Gallus gallus PDCL3 – Phosducin domain-containing protein [F1P5G4]

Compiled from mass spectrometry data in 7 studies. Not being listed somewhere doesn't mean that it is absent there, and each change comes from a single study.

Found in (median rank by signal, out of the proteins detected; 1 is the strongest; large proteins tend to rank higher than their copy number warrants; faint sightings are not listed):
• midbrain [rank 1400 of 5800 (1 study)]
• skeletal muscle [rank 710 of 1000 (1 study)]
• DT40 cells [rank 2000 of 5100 (2 studies, 1600 to 2400)]
• brain [rank 3500 of 6300 (1 study)]
• liver [rank 3200 of 5300 (1 study)]
• bursa of Fabricius (Gallus gallus with Reticuloendotheliosis virus) [rank 3700 of 5600 (1 study)]